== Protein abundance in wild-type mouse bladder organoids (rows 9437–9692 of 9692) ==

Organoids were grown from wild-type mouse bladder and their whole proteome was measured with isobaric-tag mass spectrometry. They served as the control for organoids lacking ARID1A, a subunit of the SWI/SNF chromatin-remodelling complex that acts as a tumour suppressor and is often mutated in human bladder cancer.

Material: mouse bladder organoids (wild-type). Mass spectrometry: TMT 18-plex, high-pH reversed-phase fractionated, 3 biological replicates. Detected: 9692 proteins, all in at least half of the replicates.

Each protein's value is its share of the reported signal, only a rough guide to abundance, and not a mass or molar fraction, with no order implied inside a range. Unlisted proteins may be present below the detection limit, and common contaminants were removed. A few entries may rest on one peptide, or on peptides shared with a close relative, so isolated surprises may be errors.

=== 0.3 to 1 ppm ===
Gene	Name
2410002F23Rik	RIKEN cDNA 2410002F23 gene
Acsm1	Acyl-coenzyme A synthetase ACSM1, mitochondrial
Adgrg2	Adhesion G-protein-coupled receptor G2
Akr1b7	Aldo-keto reductase family 1 member B7
Akr1d1	Aldo-keto reductase family 1 member D1
Apoe	Apolipoprotein E
Arhgap24	Rho GTPase-activating protein 24
Arrdc2	Arrestin domain-containing protein 2
C1s2	Complement component 1, s subcomponent 2
Ccdc71	Coiled-coil domain-containing protein 71
Cdc42ep3	Cdc42 effector protein 3
Col28a1	Collagen alpha-1(XXVIII) chain
Col6a2	Collagen alpha-2(VI) chain
Ctnnd2	Catenin delta-2
Cyp7b1	Cytochrome P450 7B1
Cyth3	Cytohesin-3
D630045J12Rik	RIKEN cDNA D630045J12 gene
Dclre1b	5' exonuclease Apollo
Dnajb9	DnaJ homolog subfamily B member 9
Dolpp1	Dolichyldiphosphatase
Fam151b	Protein FAM151B
Fastkd3	FAST kinase domain-containing protein 3, mitochondrial
Fggy	FGGY carbohydrate kinase domain-containing protein
Gpr15lg	Protein GPR15LG
Gspt2	Eukaryotic peptide chain release factor GTP-binding subunit ERF3B
Hcfc1r1	Host cell factor C1 regulator 1
Hmcn2	Hemicentin-2
Hspa1l	Heat shock 70 kDa protein 1-like
Irs4	Insulin receptor substrate 4
Isl1	Insulin gene enhancer protein ISL-1
Itgb7	Integrin beta-7
Itprid1	Protein ITPRID1
Klf11	Krueppel-like factor 11
Klhl17	Kelch-like protein 17
Lrp10	Low-density lipoprotein receptor-related protein 10
Lysmd4	LysM and putative peptidoglycan-binding domain-containing protein 4
Map3k15	Mitogen-activated protein kinase kinase kinase 15
Mas1	Proto-oncogene Mas
Morn4	MORN repeat-containing protein 4
Mphosph9	M-phase phosphoprotein 9
Ndfip2	NEDD4 family-interacting protein 2
Nphp4	Nephrocystin-4
Osgin1	Oxidative stress-induced growth inhibitor 1
Pcdhb14	Protocadherin beta-14
Pcdhb22	Pcdhb22 protein
Pcgf1	Polycomb group RING finger protein 1
Pcsk9	Proprotein convertase subtilisin/kexin type 9
Primpol	DNA-directed primase/polymerase protein
Pyhin1	Pyrin and HIN domain-containing protein 1
Rab11fip3	Rab11 family-interacting protein 3
Reep1	Receptor expression-enhancing protein 1
Rem2	GTP-binding protein REM 2
Sgsm1	Small G protein signaling modulator 1
Slc39a9	Zinc transporter ZIP9
Tlcd4	TLC domain-containing protein 4
Trak2	Trafficking protein, kinesin-binding 2
Tspyl2	Testis-specific Y-encoded-like protein 2
Zbtb25	Zinc finger and BTB domain-containing 25
Zik1	Zinc finger protein interacting with ribonucleoprotein K
Znf628	Zinc finger protein 628

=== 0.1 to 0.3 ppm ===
Symbol	Protein
1810013L24Rik	RIKEN cDNA 1810013L24 gene
2310061I04Rik	RIKEN cDNA 2310061I04 gene
2610008E11Rik	RIKEN cDNA 2610008E11 gene
A130010J15Rik	RIKEN cDNA A130010J15 gene
Abca13	ATP-binding cassette sub-family A member 13
Acaa1b	3-ketoacyl-CoA thiolase B, peroxisomal
Acp3	Prostatic acid phosphatase
Actl11	Actin-like 11
Acvr2a	Activin receptor type-2A
Aifm3	Apoptosis-inducing factor 3
Ankrd26	Ankyrin repeat domain-containing protein 26
Arrdc3	Arrestin domain-containing protein 3
Asb3	Ankyrin repeat and SOCS box protein 3
Atp6v0d2	V-type proton ATPase subunit d 2
B3gnt7	Hexosyltransferase
BC005537	Novel protein
Bin2	Bridging integrator 2
Btrc	F-box/WD repeat-containing protein 1A
Cacna1b	Voltage-dependent N-type calcium channel subunit alpha
Camk1	Calcium/calmodulin-dependent protein kinase type 1
Caprin2	Caprin-2
Cbx6	Chromobox protein homolog 6
Ccdc88b	Coiled-coil domain-containing protein 88B
Cdc25c	M-phase inducer phosphatase 3
Cenpa	Histone H3-like centromeric protein A
Cep20	Centrosomal protein 20
Col5a3	Collagen type V alpha 3 chain
Cxcl15	C-X-C motif chemokine 15
Dach1	Dachshund homolog 1
Dach2	Dachshund homolog 2
Dclre1a	DNA cross-link repair 1A protein
Deaf1	Deformed epidermal autoregulatory factor 1 homolog
Dedd	Death effector domain-containing protein
Dlc1	Rho GTPase-activating protein 7
Dmc1	Meiotic recombination protein DMC1/LIM15 homolog
Dnaaf3	Dynein axonemal assembly factor 3
Dyrk2	Dual specificity tyrosine-phosphorylation-regulated kinase 2
Eid2	EP300-interacting inhibitor of differentiation 2
Eme2	Structure-specific endonuclease subunit EME2
Entrep1	Endosomal transmembrane epsin interactor 1
Epb41l3	Band 4.1-like protein 3
Ephb6	Ephrin type-B receptor 6
Epop	Elongin BC and Polycomb repressive complex 2-associated protein
Epx	Eosinophil peroxidase
Eya4	Eyes absent homolog 4
Fam174b	Membrane protein FAM174B
Fam221a	Protein FAM221A
Fance	Fanconi anemia, complementation group E
Fancm	Fanconi anemia group M protein homolog
Fbxl21	F-box/LRR-repeat protein 21
Foxq1	Forkhead box protein Q1
Foxred2	FAD-dependent oxidoreductase domain-containing protein 2
Gamt	Guanidinoacetate N-methyltransferase
Gas2	Growth arrest-specific protein 2
Gata3	Trans-acting T-cell-specific transcription factor GATA-3
Gbp8	Guanylate-binding protein 8
Gch1	GTP cyclohydrolase 1
Gdf6	Growth/differentiation factor 6
Gemin7	Gem-associated protein 7
Gm8113	Predicted gene 8113
Gramd1c	Protein Aster-C
Guca1a	Guanylyl cyclase-activating protein 1
Gxylt2	Glucoside xylosyltransferase 2
Hecw2	E3 ubiquitin-protein ligase HECW2
Homer2	Homer protein homolog 2
Hps4	BLOC-3 complex member HPS4
Iftap	Intraflagellar transport-associated protein
Igtp	Immunity-related GTPase family M protein 3
Il1r2	Interleukin-1 receptor type 2
Ina	Alpha-internexin
Jade1	Protein Jade-1
Josd1	Josephin-1
Kat2b	Histone acetyltransferase KAT2B
Kcnk13	Potassium channel subfamily K member 13
Kif21b	Kinesin-like protein KIF21B
Klhl18	Kelch-like protein 18
Lamp3	Lysosome-associated membrane glycoprotein 3
Lrfn3	Leucine-rich repeat and fibronectin type-III domain-containing protein 3
Mcam	Cell surface glycoprotein MUC18
Mex3b	RNA-binding protein MEX3B
Mfap3l	Microfibrillar-associated protein 3-like
Mkks	Molecular chaperone MKKS
Mmp15	Matrix metalloproteinase-15
mt-Nd3	NADH-ubiquinone oxidoreductase chain 3
Mtmr11	Myotubularin-related protein 11
Mx1	Protein Mx1
Mycb	Protein B-Myc
N4bp2l1	NEDD4-binding protein 2-like 1
Nfasc	Neurofascin
Nfatc4	Nuclear factor of activated T-cells, cytoplasmic 4
Nlrc5	Protein NLRC5
Nmrk2	Nicotinamide riboside kinase 2
Nudt17	m7GpppN-mRNA hydrolase NUDT17
Nxf7	Nuclear RNA export factor 7
Oser1	Oxidative stress-responsive serine-rich protein 1
Ovol1	Putative transcription factor Ovo-like 1
Pacc1	Proton-activated chloride channel
Pakap	Paralemmin A kinase anchor protein
Palb2	Partner and localizer of BRCA2
Papss2	3'-phosphoadenosine-5'-phosphosulfate synthase
Pcdha7	Protocadherin alpha-7
Pde11a	Dual 3',5'-cyclic-AMP and -GMP phosphodiesterase 11A
Pde7a	High affinity 3',5'-cyclic-AMP phosphodiesterase 7A
Pde8a	High affinity cAMP-specific and IBMX-insensitive 3',5'-cyclic phosphodiesterase 8A
Pdlim4	PDZ and LIM domain protein 4
Peg3	Paternally-expressed gene 3 protein
Peli2	E3 ubiquitin-protein ligase pellino homolog
Pgk2	Phosphoglycerate kinase 2
Plcl1	Inactive phospholipase C-like protein 1
Pomt2	Protein O-mannosyl-transferase 2
Pot1b	Protection of telomeres protein 1
Pou3f1	POU domain, class 3, transcription factor 1
Pramel12	PRAME-like 12
Prl2c2	Prolactin-2C2
Prr3	Proline-rich protein 3
Ptch1	Protein patched homolog 1
Ptpn22	Tyrosine-protein phosphatase non-receptor type 22
Pwwp4c	PWWP domain-containing 4C
Q9CQ90	Uncharacterized protein C9orf85 homolog
Rab3b	Ras-related protein Rab-3B
Radx	RPA-related protein RADX
Ralgps1	Ras-specific guanine nucleotide-releasing factor RalGPS1
Rangrf	Ran guanine nucleotide release factor
Rbak	RB-associated KRAB zinc finger protein
Rccd1	RCC1 domain-containing protein 1
Ripor2	Rho family-interacting cell polarization regulator 2
Rnf139	E3 ubiquitin-protein ligase RNF139
Rnf223	RING finger protein 223
Rnf26	E3 ubiquitin-protein ligase RNF26
Rps6ka2	Ribosomal protein S6 kinase alpha-2
Rsc1a1	Regulatory solute carrier protein family 1 member 1
Runx3	Runt-related transcription factor 3
Ryr3	Ryanodine receptor 3
Sema3d	Semaphorin-3D
Sema6d	Semaphorin-6D
Serpina3k	Serine protease inhibitor A3K
Sgsh	Heparan N-sulfatase
Sh2b2	SH2B adapter protein 2
Slc16a7	Monocarboxylate transporter 2
Slc37a2	Glucose-6-phosphate exchanger SLC37A2
Smad1	Mothers against decapentaplegic homolog 1
Smim11	Small integral membrane protein 11
Sorbs3	Vinexin
Spata2l	Spermatogenesis-associated protein 2-like protein
Speg	Striated muscle-specific serine/threonine-protein kinase
Spidr	DNA repair-scaffolding protein
Spsb2	SPRY domain-containing SOCS box protein 2
Sulf1	Extracellular sulfatase Sulf-1
Swt1	Transcriptional protein SWT1
Tas2r135	Taste receptor type 2
Tchp	Trichoplein keratin filament-binding protein
Tctn2	Tectonic-2
Tedc1	Tubulin epsilon and delta complex protein 1
Tll1	Metalloendopeptidase
Tnks2	Poly [ADP-ribose] polymerase tankyrase-2
Tp53i13	Tumor protein p53-inducible protein 13
Troap	Tastin
Trpc2	Short transient receptor potential channel 2
Tulp2	Tubby-related protein 2
Ube2e3	Ubiquitin-conjugating enzyme E2 E3
Usf3	Upstream transcription factor family member 3
Ushbp1	Harmonin-binding protein USHBP1
Usp11	Ubiquitin carboxyl-terminal hydrolase 11
Usp12	Ubiquitin carboxyl-terminal hydrolase 12
Vmn1r85	Vomeronasal type-1 receptor
Vmn2r95	Vomeronasal 2, receptor 95
Vps9d1	VPS9 domain-containing protein 1
Yipf5	Protein YIPF5
Zbtb20	Zinc finger and BTB domain-containing protein 20
Zbtb39	Zinc finger and BTB domain-containing 39
Zfp169	Zinc finger protein 169
Zfp212	Zinc finger protein 212
Zfp60	Zinc finger protein 60
Zfp874a	Regulator of sex-limitation candidate 15
Zfp942	Zinc finger protein 942
ZNF418	Zinc finger protein 418
Znf426	Zinc finger protein 426
Znf518a	Zinc finger protein 518A

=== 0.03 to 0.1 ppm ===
Gene	Protein name
Cfap161	Cilia- and flagella-associated protein 161
Cmtm3	CKLF-like MARVEL transmembrane domain-containing protein 3
Col6a3	Collagen, type VI, alpha 3
Cox7a1	Cytochrome c oxidase subunit 7A1, mitochondrial
Derl3	Derlin
Dnah8	Dynein axonemal heavy chain 8
Gas2l3	GAS2-like protein 3
Gm11214	Predicted gene 11214
Icoslg	ICOS ligand
Krtdap	Keratinocyte differentiation-associated protein
Megf6	Multiple epidermal growth factor-like domains protein 6
Nfkbil1	NF-kappa-B inhibitor-like protein 1
Olfr518	Olfactory receptor
Paqr4	Progestin and adipoQ receptor family member 4
Sgo1	Shugoshin 1
Sh3tc1	SH3 domain and tetratricopeptide repeats 1
Them4	Acyl-coenzyme A thioesterase THEM4
Usp13	Ubiquitin carboxyl-terminal hydrolase 13